# TOP2B (DNA topoisomerase 2-beta) in Gallus gallus

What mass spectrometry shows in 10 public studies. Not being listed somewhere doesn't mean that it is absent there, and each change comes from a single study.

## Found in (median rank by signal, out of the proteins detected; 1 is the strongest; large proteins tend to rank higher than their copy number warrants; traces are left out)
bursa of Fabricius (Gallus gallus with Reticuloendotheliosis virus) — #220 of 5600 (1 study)
chondrogenic micromass culture — #620 of 5900 (1 study)
DT40 cells — #640 of 5100 (2 studies, 640 to 650)
brain — #1300 of 6300 (1 study)
embryonic fibroblasts — #1100 of 2300 (1 study)
midbrain — #2400 of 5800 (1 study)
liver — #3100 of 5300 (1 study)

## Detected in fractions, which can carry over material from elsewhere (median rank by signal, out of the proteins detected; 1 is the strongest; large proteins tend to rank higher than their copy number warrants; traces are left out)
cultured cells, chromosome scaffold — #46 of 200 (2 studies, 11 to 81)
DT40 cells, chromatin — #420 of 4200 (1 study)

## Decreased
chondrogenic micromass cultures from chicken embryonic limb bud chondroprogenitor cells; day 15 vs day 1 of chondrogenic culture: 2.9× (n=3)